Drosophila melanogaster Flo1 (Flotillin-1)

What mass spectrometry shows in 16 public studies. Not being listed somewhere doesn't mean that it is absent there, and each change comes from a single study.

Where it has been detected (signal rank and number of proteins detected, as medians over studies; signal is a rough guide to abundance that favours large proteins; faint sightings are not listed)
- female reproductive tract — #40 of 1700 (1 study)
- head — #560 of 4600 (4 studies, 150 to 930)
- trachea — #260 of 700 (1 study)
- S2R+ cells — #940 of 4200 (1 study)
- prepupa — #1400 of 6900 (1 study)
- whole body — #1300 of 4900 (2 studies, 1100 to 1600)
- larva — #1500 of 5100 (2 studies, 1300 to 1800)
- flight muscle — #1000 of 2200 (1 study)
- midgut — #1500 of 2400 (1 study)
- testis — #2800 of 5700 (1 study)

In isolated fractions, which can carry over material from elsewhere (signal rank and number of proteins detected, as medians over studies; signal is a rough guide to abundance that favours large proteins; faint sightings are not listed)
- L2-4 cells, final pellet — #440 of 3300 (1 study)
- S2 cells, lipid droplets — #560 of 4100 (1 study)
- Kc167 cells, nucleus — #790 of 3600 (1 study)
- L2-4 cells, membranes — #1100 of 3900 (1 study)

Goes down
- Drosophila melanogaster prepupae; Lsp2 knockdown vs control: 1.9× (n=6)
- Drosophila S2R+ cells; Virilizer knockdown vs lacZ control knockdown: 1.6× (n=4)